== hsp90b1 (Heat shock protein 90kDa beta (Grp94), member 1) in Xenopus tropicalis ==

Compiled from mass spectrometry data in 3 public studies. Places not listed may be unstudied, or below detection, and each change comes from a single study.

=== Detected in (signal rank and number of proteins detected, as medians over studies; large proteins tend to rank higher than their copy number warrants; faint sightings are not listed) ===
- embryo  no. 49 of 1900 (1 study)
- toe tip with claw  no. 150 of 2100 (1 study)
- back skin  no. 190 of 2100 (1 study)
- toe tip  no. 260 of 2300 (1 study)

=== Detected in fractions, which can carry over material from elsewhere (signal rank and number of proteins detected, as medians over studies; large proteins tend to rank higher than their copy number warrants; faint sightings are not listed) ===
- skin, stratum corneum  no. 120 of 1200 (1 study)

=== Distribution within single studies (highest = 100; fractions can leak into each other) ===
- toe tip with claw 100, back skin 78, toe tip 43

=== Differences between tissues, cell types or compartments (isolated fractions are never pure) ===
- Xenopus tropicalis; clawless outer toe tips vs back skin: 1.7-fold lower (n=3)